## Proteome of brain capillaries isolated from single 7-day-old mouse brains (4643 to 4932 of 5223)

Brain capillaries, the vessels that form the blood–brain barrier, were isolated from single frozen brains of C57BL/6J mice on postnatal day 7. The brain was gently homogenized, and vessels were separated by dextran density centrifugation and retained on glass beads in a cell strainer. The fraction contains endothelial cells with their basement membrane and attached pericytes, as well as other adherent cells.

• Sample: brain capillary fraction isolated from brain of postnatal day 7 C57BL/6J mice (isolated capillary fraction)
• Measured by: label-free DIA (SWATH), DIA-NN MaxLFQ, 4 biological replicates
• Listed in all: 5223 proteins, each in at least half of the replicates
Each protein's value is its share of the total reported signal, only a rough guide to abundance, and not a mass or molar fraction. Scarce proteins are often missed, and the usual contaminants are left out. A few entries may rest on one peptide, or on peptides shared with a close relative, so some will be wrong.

Nucleoplasmin-3 (Npm3): 6.9 ppm, detected in 3 of 4; Brefeldin A-inhibited guanine nucleotide-exchange protein 1 (Arfgef1): 6.9 ppm, detected in 3 of 4; Microtubule cross-linking factor 2 (Mtcl2): 6.9 ppm; Claudin-11 (Cldn11): 6.9 ppm; All-trans-retinol 13,14-reductase (Retsat): 6.9 ppm; Transmembrane protein 186 (Tmem186): 6.9 ppm, detected in 3 of 4; Cytokine receptor common subunit gamma (Il2rg): 6.9 ppm; Proline-rich transmembrane protein 2 (Prrt2): 6.8 ppm, detected in 3 of 4; Divergent protein kinase domain 1A (Dipk1a): 6.8 ppm; Ribosomal protein S6 kinase alpha-5 (Rps6ka5): 6.8 ppm; BRO1 domain-containing protein BROX (Brox): 6.8 ppm, detected in 3 of 4; GTP-binding protein Di-Ras1 (Diras1): 6.8 ppm, detected in 2 of 4; Histone deacetylase 3 (Hdac3): 6.8 ppm; Syntaxin-binding protein 6 (Stxbp6): 6.8 ppm, detected in 2 of 4; C2 domain-containing protein 5 (C2cd5): 6.8 ppm, detected in 3 of 4; Active regulator of SIRT1 (Rps19bp1): 6.8 ppm; Protein FMC1 homolog (Fmc1): 6.8 ppm; Cyclic GMP-AMP synthase (Cgas): 6.8 ppm; Ubiquitin conjugation factor E4 B (Ube4b): 6.8 ppm, detected in 3 of 4; Protein phosphatase PTC7 homolog (Pptc7): 6.8 ppm, detected in 2 of 4; Notchless protein homolog 1 (Nle1): 6.7 ppm, detected in 3 of 4; CYFIP-related Rac1 interactor A (Cyria): 6.7 ppm; Calmodulin-regulated spectrin-associated protein 2 (Camsap2): 6.7 ppm; Sentrin-specific protease 3 (Senp3): 6.7 ppm; 1-phosphatidylinositol 4,5-bisphosphate phosphodiesterase (Plcb4): 6.7 ppm; Regulation of nuclear pre-mRNA domain-containing protein 2 (Rprd2): 6.7 ppm.
Lysophosphatidylcholine acyltransferase 2 (Lpcat2): 6.7 ppm; SOSS complex subunit C (Inip): 6.7 ppm, detected in 3 of 4; Costars family protein ABRACL (Abracl): 6.7 ppm; RNA binding protein fox-1 homolog 1 (Rbfox1): 6.7 ppm; Serine/threonine-protein kinase PAK 3 (Pak3): 6.6 ppm, detected in 3 of 4; Thyroid receptor-interacting protein 6 (Trip6): 6.6 ppm, detected in 3 of 4; Alpha-mannosidase 2C1 (Man2c1): 6.6 ppm, detected in 3 of 4; Molybdate-anion transporter (Mfsd5): 6.6 ppm; Solute carrier family 25 member 36 (Slc25a36): 6.6 ppm, detected in 3 of 4; Proteasomal ubiquitin receptor ADRM1 (Adrm1): 6.6 ppm; Protein O-glucosyltransferase 1 (Poglut1): 6.6 ppm; Ephexin-1 (Ngef): 6.6 ppm; Liprin-alpha 4 (Ppfia4): 6.6 ppm, detected in 2 of 4; (E3-independent) E2 ubiquitin-conjugating enzyme UBE2O (Ube2o): 6.5 ppm; Ethanolaminephosphotransferase 1 (Selenoi): 6.5 ppm; Set1/Ash2 histone methyltransferase complex subunit ASH2 (Ash2l): 6.5 ppm, detected in 3 of 4; Serine/Arginine-related protein 53 (Rsrc1): 6.5 ppm, detected in 3 of 4; Cyclin-dependent kinase 12 (Cdk12): 6.5 ppm; Calcium/calmodulin-dependent protein kinase type 1D (Camk1d/Camk1): 6.5 ppm, detected in 2 of 4; Transmembrane 4 L6 family member 1 (Tm4sf1): 6.5 ppm; Beta-1,4-galactosyltransferase 7 (B4galt7): 6.5 ppm; Protein-L-isoaspartate O-methyltransferase domain-containing protein 2 (Pcmtd2): 6.5 ppm, detected in 3 of 4; Zinc finger ZZ-type and EF-hand domain-containing protein 1 (Zzef1): 6.5 ppm; Olfactory receptor 1176 (Olfr1176): 6.4 ppm; Neurogenic differentiation factor 2 (Neurod2): 6.4 ppm, detected in 3 of 4; Protein phosphatase 1L (Ppm1l): 6.4 ppm, detected in 2 of 4.
Serine/threonine-protein phosphatase 6 regulatory subunit 3 (Ppp6r3): 6.4 ppm; CWF19-like protein 1 (Cwf19l1): 6.4 ppm; Serine protease HTRA1 (Htra1): 6.4 ppm; Sialidase-1 (Neu1): 6.4 ppm, detected in 3 of 4; Oxysterol-binding protein-related protein 5 (Osbpl5): 6.4 ppm; Tetratricopeptide repeat protein 1 (Ttc1): 6.4 ppm, detected in 3 of 4; Glutamate receptor 3 (Gria3): 6.4 ppm; Anamorsin (Ciapin1): 6.3 ppm; Serine/threonine-protein phosphatase 2A 56 kDa regulatory subunit (Ppp2r5d): 6.3 ppm; Gamma-aminobutyric acid receptor subunit alpha-1 (Gabra1/Gabra5): 6.3 ppm, detected in 3 of 4; Small ribosomal subunit protein uS12m (Mrps12): 6.3 ppm, detected in 3 of 4; Oncostatin-M-specific receptor subunit beta (Osmr): 6.3 ppm; Transcription initiation factor IIB (Gtf2b): 6.3 ppm, detected in 3 of 4; Kinesin-like protein KIF3B (Kif3b): 6.3 ppm, detected in 3 of 4; VPS35 endosomal protein-sorting factor-like (Vps35l): 6.3 ppm, detected in 3 of 4; Chitinase domain-containing protein 1 (Chid1): 6.3 ppm; Eukaryotic translation initiation factor 1A, X-chromosomal (Eif1ax): 6.3 ppm; Endothelial protein C receptor (Procr): 6.3 ppm, detected in 3 of 4; Cytochrome P450 CYP4F16 (Cyp4f16): 6.2 ppm; RIKEN cDNA 2310061I04 gene (2310061I04Rik): 6.2 ppm; Peroxisomal trans-2-enoyl-CoA reductase (Pecr): 6.2 ppm, detected in 2 of 4; GTP-binding protein 2 (Gtpbp2): 6.2 ppm, detected in 3 of 4; tRNA (cytosine(72)-C(5))-methyltransferase NSUN6 (Nsun6): 6.2 ppm, detected in 2 of 4; RNA helicase (Dhx38): 6.2 ppm, detected in 3 of 4; Non-structural maintenance of chromosomes element 3 homolog (Nsmce3): 6.2 ppm; Cyclin-dependent kinase 5 (Cdk5): 6.2 ppm.
BRISC complex subunit Abraxas 2 (Abraxas2): 6.2 ppm; Trafficking protein particle complex subunit 13 (Trappc13): 6.2 ppm; Eukaryotic translation initiation factor 1 (Eif1/Eif1b): 6.2 ppm; Beta-secretase 1 (Bace1): 6.2 ppm, detected in 2 of 4; Ceramide synthase 1 (Cers1): 6.2 ppm, detected in 2 of 4; PHD finger protein 24 (Phf24): 6.1 ppm, detected in 2 of 4; Translation initiation factor IF-2, mitochondrial (Mtif2): 6.1 ppm; Cytochrome P450 4X1 (Cyp4x1): 6.1 ppm, detected in 2 of 4; Histone acetyltransferase KAT6A (Kat6a): 6.1 ppm, detected in 3 of 4; Tubulin-specific chaperone C (Tbcc): 6.1 ppm, detected in 3 of 4; Pyrroline-5-carboxylate reductase 3 (Pycr3): 6.1 ppm; OCIA domain-containing protein 2 (Ociad2): 6.1 ppm; Hypermethylated in cancer 1 protein (Hic1): 6.1 ppm, detected in 3 of 4; TRPM8 channel-associated factor 1 (Tcaf1): 6 ppm, detected in 3 of 4; Oxysterol-binding protein 1 (Osbp): 6 ppm, detected in 3 of 4; Protein bicaudal D homolog 2 (Bicd2): 6 ppm, detected in 3 of 4; Ubiquitin-like modifier-activating enzyme 5 (Uba5): 6 ppm, detected in 2 of 4; Peroxisomal 2,4-dienoyl-CoA reductase [(3E)-enoyl-CoA-producing] (Decr2): 6 ppm; Nicotinamide/nicotinic acid mononucleotide adenylyltransferase 1 (Nmnat1): 6 ppm, detected in 2 of 4; Ribosomal protein S6 kinase alpha-2 (Rps6ka2): 5.9 ppm, detected in 2 of 4; Calretinin (Calb2): 5.9 ppm, detected in 3 of 4; Protein misato homolog 1 (Msto1): 5.9 ppm, detected in 3 of 4; ATP-binding cassette sub-family C member 6 (Abcc6): 5.9 ppm; Alanine--tRNA ligase, mitochondrial (Aars2): 5.9 ppm; Cohesin subunit SA-1 (Stag1): 5.9 ppm; B-cell lymphoma/leukemia 11B (Bcl11b): 5.9 ppm, detected in 3 of 4.
URB2 ribosome biogenesis 2 homolog (S. cerevisiae) (Urb2): 5.9 ppm; Atrial natriuretic peptide receptor 3 (Npr3): 5.9 ppm; Vesicular glutamate transporter 2 (Slc17a6): 5.8 ppm, detected in 2 of 4; ELAV-like protein 4 (Elavl4): 5.8 ppm, detected in 2 of 4; N-acetyl-D-glucosamine kinase (Nagk): 5.8 ppm, detected in 3 of 4; Ankycorbin (Rai14): 5.8 ppm, detected in 3 of 4; Transmembrane protein 231 (Tmem231): 5.8 ppm; Prostaglandin reductase 2 (Ptgr2): 5.8 ppm, detected in 3 of 4; Acylphosphatase-1 (Acyp1): 5.8 ppm, detected in 3 of 4; 5'-AMP-activated protein kinase subunit gamma-2 (Prkag2): 5.8 ppm, detected in 2 of 4; Sodium bicarbonate cotransporter 3 (Slc4a7): 5.7 ppm, detected in 3 of 4; Unconventional myosin-X (Myo10): 5.7 ppm, detected in 3 of 4; Vam6/Vps39-like protein (Vps39): 5.7 ppm; E3 ubiquitin-protein ligase KCMF1 (Kcmf1): 5.7 ppm, detected in 2 of 4; Msx2-interacting protein (Spen): 5.7 ppm; Ras-specific guanine nucleotide-releasing factor 2 (Rasgrf2): 5.7 ppm, detected in 3 of 4; DCN1-like protein 1 (Dcun1d1): 5.7 ppm, detected in 2 of 4; Chondroitin sulfate N-acetylgalactosaminyltransferase 2 (Csgalnact2): 5.7 ppm, detected in 3 of 4; Calcium uptake protein 3, mitochondrial (Micu3): 5.7 ppm, detected in 3 of 4; Regulator of G-protein signaling 6 (Rgs6): 5.7 ppm, detected in 3 of 4; STE20/SPS1-related proline-alanine-rich protein kinase (Stk39): 5.7 ppm, detected in 3 of 4; Glutaredoxin-2, mitochondrial (Glrx2): 5.7 ppm, detected in 3 of 4; RNA polymerase II-associated protein 3 (Rpap3): 5.7 ppm; Intermembrane lipid transfer protein VPS13C (Vps13c): 5.7 ppm, detected in 3 of 4; Secretogranin-3 (Scg3): 5.7 ppm, detected in 2 of 4; Serine/threonine-protein kinase 11-interacting protein (Stk11ip): 5.7 ppm.
Superkiller complex protein 2 (Skic2): 5.6 ppm; X-ray repair cross-complementing protein 5 (Xrcc5): 5.6 ppm, detected in 3 of 4; Thioredoxin-interacting protein (Txnip): 5.6 ppm; Zinc finger protein 431 (Znf431/Zfp2/Znf329/…): 5.6 ppm; Hydroxyacylglutathione hydrolase, mitochondrial (Hagh): 5.6 ppm, detected in 3 of 4; Pre-mRNA-splicing factor CWC25 homolog (Cwc25): 5.6 ppm, detected in 3 of 4; Xaa-Arg dipeptidase (Pm20d2): 5.6 ppm, detected in 2 of 4; U3 small nucleolar RNA-associated protein 14 homolog A (Utp14a): 5.6 ppm; Torsin-2A (Tor2a): 5.5 ppm; Histone H2A type 2-C (H2ac20/Hist2h2aa1): 5.5 ppm, detected in 3 of 4; Histone deacetylase complex subunit SAP30 (Sap30): 5.5 ppm; RWD domain-containing protein 1 (Rwdd1): 5.5 ppm, detected in 2 of 4; Ras-related C3 botulinum toxin substrate 2 (Rac2): 5.5 ppm, detected in 3 of 4; Contactin-3 (Cntn3): 5.5 ppm, detected in 2 of 4; Myeloperoxidase (Mpo): 5.5 ppm; mRNA-capping enzyme (Rngtt): 5.5 ppm, detected in 2 of 4; STE20-like serine/threonine-protein kinase (Slk): 5.5 ppm, detected in 2 of 4; CD180 antigen (Cd180): 5.5 ppm; Sphingosine kinase 2 (Sphk2): 5.4 ppm; Ankyrin repeat domain-containing protein 46 (Ankrd46): 5.4 ppm, detected in 3 of 4; Cytochrome c oxidase assembly factor 6 homolog (Coa6): 5.4 ppm; GPI ethanolamine phosphate transferase 2 (Pigg): 5.4 ppm; N-myc-interactor (Nmi): 5.4 ppm, detected in 3 of 4; SPATS2-like protein (Spats2l): 5.4 ppm; Immunoglobulin superfamily containing leucine-rich repeat protein 2 (Islr2): 5.4 ppm, detected in 2 of 4; Four and a half LIM domains protein 1 (Fhl1): 5.4 ppm, detected in 3 of 4.
5'-AMP-activated protein kinase catalytic subunit alpha-2 (Prkaa2): 5.4 ppm, detected in 3 of 4; Geranylgeranyl transferase type-2 subunit alpha (Rabggta): 5.4 ppm, detected in 3 of 4; NF-kappa-B inhibitor-interacting Ras-like protein 2 (Nkiras2): 5.3 ppm, detected in 3 of 4; Soluble lamin-associated protein of 75 kDa (Fam169a): 5.3 ppm, detected in 3 of 4; Alpha-parvin (Parva): 5.3 ppm, detected in 3 of 4; Uncharacterized protein C4orf54 homolog (E0CYV9): 5.3 ppm, detected in 3 of 4; Contactin-2 (Cntn2): 5.3 ppm, detected in 2 of 4; Guanylate kinase (Guk1): 5.3 ppm, detected in 2 of 4; PHD finger protein 12 (Phf12): 5.3 ppm; Scaffold attachment factor B2 (Safb2): 5.3 ppm, detected in 2 of 4; Structural maintenance of chromosomes protein 6 (Smc6): 5.3 ppm; Golgi-associated PDZ and coiled-coil motif-containing protein (Gopc): 5.3 ppm, detected in 3 of 4; HMG box domain-containing 4 (Hmgxb4): 5.3 ppm; Hydroxyacylglutathione hydrolase-like protein (Haghl): 5.3 ppm, detected in 2 of 4; Inactive phospholipase C-like protein 2 (Plcl2): 5.3 ppm, detected in 2 of 4; Protein LMBR1L (Lmbr1l/Lmbr1): 5.3 ppm, detected in 3 of 4; DENN/MADD domain-containing 4A (Dennd4a): 5.3 ppm, detected in 2 of 4; E3 ubiquitin-protein ligase TRIM33 (Trim33): 5.2 ppm; Ribosome-releasing factor 2, mitochondrial (Gfm2): 5.2 ppm; PDZ domain-containing 2 (Pdzd2): 5.2 ppm; Docking protein 4 (Dok4): 5.2 ppm, detected in 3 of 4; Polyribonucleotide 5'-hydroxyl-kinase Clp1 (Clp1): 5.2 ppm, detected in 2 of 4; Alpha-taxilin (Txlna): 5.2 ppm; Multiple epidermal growth factor-like domains protein 6 (Megf6): 5.2 ppm, detected in 3 of 4; Selenide, water dikinase 1 (Sephs1): 5.2 ppm; 1-acylglycerol-3-phosphate O-acyltransferase ABHD5 (Abhd5): 5.2 ppm, detected in 3 of 4.
Proton-coupled amino acid transporter 1 (Slc36a1): 5.1 ppm; Complexin-2 (Cplx2): 5.1 ppm; ATP synthase F(0) complex subunit a (Mtatp6): 5.1 ppm, detected in 3 of 4; Reticulon-2 (Rtn2): 5.1 ppm, detected in 3 of 4; Rho GTPase-activating protein 26 (Arhgap26): 5.1 ppm, detected in 3 of 4; Beta-parvin (Parvb): 5.1 ppm, detected in 2 of 4; Clustered mitochondria protein homolog (Cluh): 5.1 ppm, detected in 3 of 4; WD repeat-containing protein 41 (Wdr41): 5.1 ppm, detected in 3 of 4; Paired amphipathic helix protein Sin3b (Sin3b): 5 ppm; Transforming growth factor beta activator LRRC32 (Lrrc32): 5 ppm; Golgi to ER traffic protein 4 homolog (Get4): 5 ppm; Vacuolar protein sorting-associated protein 26C (Vps26c): 5 ppm, detected in 3 of 4; Collagen alpha-1(VIII) chain (Col8a1): 5 ppm, detected in 3 of 4; Chromosome transmission fidelity protein 18 homolog (Chtf18): 5 ppm; Protocadherin Fat 4 (Fat4): 5 ppm, detected in 3 of 4; Kinesin heavy chain isoform 5A (Kif5a/Kif5b): 5 ppm, detected in 3 of 4; RUN domain-containing protein 3A (Rundc3a): 5 ppm, detected in 2 of 4; Actin-related protein 8 (Actr8): 5 ppm; Sterol regulatory element-binding protein cleavage-activating protein (Scap): 5 ppm, detected in 3 of 4; 3-phosphoinositide-dependent protein kinase 1 (Pdpk1): 4.9 ppm, detected in 2 of 4; Cyclin-dependent kinase 7 (Cdk7): 4.9 ppm, detected in 2 of 4; Pumilio homolog 3 (Pum3): 4.9 ppm; Protein unc-13 homolog A (Unc13a): 4.9 ppm, detected in 2 of 4; ER degradation-enhancing alpha-mannosidase-like protein 3 (Edem3): 4.9 ppm, detected in 2 of 4; Activin receptor type-1 (Acvr1): 4.9 ppm; La-related protein 6 (Larp6): 4.9 ppm, detected in 2 of 4.
Probable E3 ubiquitin-protein ligase IRF2BPL (Irf2bpl): 4.9 ppm, detected in 2 of 4; Brefeldin A-inhibited guanine nucleotide-exchange protein 3 (Arfgef3): 4.9 ppm; Heat shock 70 kDa protein 14 (Hspa14): 4.8 ppm, detected in 2 of 4; CXXC motif containing zinc binding protein (Czib): 4.8 ppm, detected in 2 of 4; Translation initiation factor eIF2B subunit epsilon (Eif2b5): 4.8 ppm, detected in 3 of 4; Immunity-related GTPase family Q protein (Irgq): 4.8 ppm, detected in 2 of 4; Protein MANBAL (Manbal): 4.8 ppm, detected in 2 of 4; F-box only protein 3 (Fbxo3): 4.8 ppm, detected in 2 of 4; Ras GTPase-activating-like protein IQGAP2 (Iqgap2): 4.8 ppm; Threonine--tRNA ligase 2, cytoplasmic (Tars3): 4.8 ppm, detected in 3 of 4; Intermembrane lipid transfer protein VPS13A (Vps13a): 4.8 ppm; Syntaphilin (Snph/Sybu): 4.8 ppm, detected in 2 of 4; A-type voltage-gated potassium channel KCND2 (Kcnd2): 4.8 ppm, detected in 2 of 4; FYVE and coiled-coil domain-containing protein 1 (Fyco1): 4.7 ppm, detected in 2 of 4; Lariat debranching enzyme (Dbr1): 4.7 ppm; Apoptosis-resistant E3 ubiquitin protein ligase 1 (Arel1): 4.7 ppm; Family with sequence similarity 124, member A (Fam124a): 4.7 ppm; CAP-Gly domain-containing linker protein 3 (Clip3): 4.7 ppm, detected in 3 of 4; Multiple myeloma tumor-associated protein 2 homolog (Mmtag2): 4.7 ppm; Smad nuclear-interacting protein 1 (Snip1): 4.7 ppm; Calcium-regulated heat stable protein 1 (Carhsp1): 4.7 ppm, detected in 3 of 4; Leucine-rich repeat and WD repeat-containing protein 1 (LRWD1): 4.7 ppm; Tripartite motif-containing 30B (Trim30b): 4.7 ppm; Uncharacterized protein C6orf47 homolog (D17h6s53e): 4.6 ppm, detected in 3 of 4; ADP-ribosylation factor-related protein 1 (Arfrp1): 4.6 ppm; Ankyrin repeat and sterile alpha motif domain-containing protein 1B (Anks1b): 4.6 ppm, detected in 3 of 4.
Peptide-N(4)-(N-acetyl-beta-glucosaminyl)asparagine amidase (Ngly1): 4.6 ppm, detected in 2 of 4; Cell death-inducing p53-target protein 1 (Cdip1): 4.6 ppm, detected in 2 of 4; Dynein light chain 1, cytoplasmic (Dynll1): 4.6 ppm; Proton-coupled zinc antiporter SLC30A5 (Slc30a5): 4.6 ppm, detected in 2 of 4; AFG1-like ATPase (Afg1l): 4.5 ppm; Integrin alpha-11 (Itga11): 4.5 ppm, detected in 2 of 4; Pyridoxine-5'-phosphate oxidase (Pnpo): 4.5 ppm, detected in 2 of 4; Immunoglobulin heavy constant gamma 2C (Ighg2c): 4.5 ppm; Inositol hexakisphosphate and diphosphoinositol-pentakisphosphate kinase 2 (Ppip5k2): 4.5 ppm, detected in 2 of 4; Neogenin (Neo1): 4.5 ppm, detected in 2 of 4; Polyamine-transporting ATPase 13A2 (Atp13a2): 4.5 ppm, detected in 3 of 4; E3 ubiquitin-protein ligase TRIM32 (Trim32): 4.5 ppm, detected in 3 of 4; Mitochondrial adenyl nucleotide antiporter SLC25A23 (Slc25a23): 4.5 ppm, detected in 3 of 4; Forkhead box protein F2 (Foxf2): 4.5 ppm, detected in 3 of 4; Sodium channel regulatory subunit beta-2 (Scn2b): 4.5 ppm, detected in 2 of 4; BCAS3 microtubule associated cell migration factor (Bcas3): 4.5 ppm, detected in 2 of 4; CTP synthase 2 (Ctps2): 4.4 ppm, detected in 2 of 4; Disintegrin and metalloproteinase domain-containing protein 9 (Adam9): 4.4 ppm; Glucocorticoid receptor (Nr3c1): 4.4 ppm, detected in 3 of 4; Adenomatous polyposis coli protein (Apc): 4.4 ppm; Brain mitochondrial carrier protein 1 (Slc25a14): 4.4 ppm; Gigaxonin (Gan): 4.4 ppm, detected in 3 of 4; Podocalyxin-like protein 2 (Podxl2): 4.4 ppm, detected in 3 of 4; Acyl-protein thioesterase 2 (Lypla2): 4.4 ppm, detected in 2 of 4; Ephrin-B3 (Efnb3): 4.3 ppm, detected in 2 of 4; Protein FAM91A1 (Fam91a1): 4.3 ppm, detected in 3 of 4.
Alpha-N-acetylgalactosaminide alpha-2,6-sialyltransferase 3 (St6galnac3): 4.3 ppm; Caspase-7 (Casp7): 4.3 ppm; Transforming growth factor-beta receptor-associated protein 1 (Tgfbrap1): 4.3 ppm, detected in 3 of 4; Serine/threonine-protein phosphatase 5 (Ppp5c): 4.3 ppm, detected in 2 of 4; Protein phosphatase 1A (Ppm1a): 4.3 ppm, detected in 3 of 4; Band 4.1-like protein 5 (Epb41l5): 4.3 ppm, detected in 3 of 4; Myosin light chain 6B (Myl6b): 4.3 ppm; Unconventional myosin-XVI (Myo16): 4.2 ppm, detected in 3 of 4; Vacuolar protein sorting-associated protein 41 homolog (Vps41): 4.2 ppm; Thioredoxin domain-containing protein 9 (Txndc9): 4.2 ppm; UBX domain-containing protein 6 (Ubxn6): 4.2 ppm, detected in 3 of 4; Centrosome-associated protein CEP250 (Cep250): 4.2 ppm, detected in 3 of 4; Beta-1,4 N-acetylgalactosaminyltransferase 1 (B4galnt1): 4.2 ppm; Peptide deformylase, mitochondrial (Pdf): 4.2 ppm, detected in 2 of 4; Kinase suppressor of Ras 1 (Ksr1): 4.2 ppm, detected in 2 of 4; Carbohydrate sulfotransferase 2 (Chst2): 4.1 ppm; Cysteine sulfinic acid decarboxylase (Csad): 4.1 ppm, detected in 3 of 4; Gamma-tubulin complex component 3 (Tubgcp3): 4.1 ppm, detected in 2 of 4; Protein-tyrosine sulfotransferase 2 (Tpst2): 4.1 ppm, detected in 3 of 4; Putative protein-lysine deacylase ABHD14B (Abhd14b): 4.1 ppm; cAMP and cAMP-inhibited cGMP 3',5'-cyclic phosphodiesterase 10A (Pde10a): 4.1 ppm, detected in 3 of 4; Protocadherin alpha C2 (Pcdha2): 4.1 ppm; Seizure protein 6 (Sez6): 4.1 ppm, detected in 3 of 4; Bifunctional polynucleotide phosphatase/kinase (Pnkp): 4.1 ppm, detected in 2 of 4; Transducin-like enhancer protein 3 (Tle3): 4.1 ppm, detected in 2 of 4; Cell division cycle protein 27 homolog (Cdc27): 4 ppm.
Membrane-bound glycerophospholipid O-acyltransferase 2 (Mboat2): 4 ppm; Pannexin-1 (Panx1): 4 ppm; Formin-binding protein 1 (Fnbp1): 4 ppm, detected in 3 of 4; Roquin-2 (Rc3h2/Rc3h1): 4 ppm, detected in 2 of 4.